Uncharacterized protein (PA2633), Pseudomonas aeruginosa

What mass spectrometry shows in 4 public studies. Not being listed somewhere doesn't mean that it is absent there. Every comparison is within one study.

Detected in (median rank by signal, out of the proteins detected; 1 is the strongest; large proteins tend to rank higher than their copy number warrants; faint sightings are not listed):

- cultured cells; rank 2000 of 4000 (2 studies, 1900 to 2100)
- cultured cells (Pseudomonas aeruginosa with Pseudomonas phage phiKZ); rank 1800 of 2700 (1 study)

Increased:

- Pseudomonas aeruginosa clinical isolate LESB58 grown in cation-adjusted Mueller-Hinton broth; hydrogen peroxide (2 h) vs untreated 2 h control: 1.7-fold (n=4)